# Metabolites identified in mouse cecum in a maternal immune activation study

Maternal immune activation is a mouse model for autism-related traits in offspring. Pregnant mice receive poly I:C, a synthetic double-stranded RNA that mimics viral infection, or saline, and this study also varied exposure to Streptococcus. Cecum samples from all these conditions were pooled here and profiled by untargeted LC-MS/MS with library matching of fragment spectra.

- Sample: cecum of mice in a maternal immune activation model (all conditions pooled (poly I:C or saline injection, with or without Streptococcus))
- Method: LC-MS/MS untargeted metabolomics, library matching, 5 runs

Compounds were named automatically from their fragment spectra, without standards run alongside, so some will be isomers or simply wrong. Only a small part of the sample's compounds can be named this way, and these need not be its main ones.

| name | runs identified in |
| --- | --- |
| Equol | 5/5 |
| Glutamic acid | 4/5 |
| Diferuloylputrescine | 3/5 |
| O-Desmethylangolensin | 3/5 |
| Adenosine | 2/5 |
| Enterolactone | 2/5 |
| Inosine | 2/5 |

Equol and O-desmethylangolensin are made by gut bacteria from the soy isoflavone daidzein, and enterolactone is made from plant lignans. Diferuloylputrescine is a plant compound. Together these reflect a plant-based chow, partly processed by the cecal microbiota.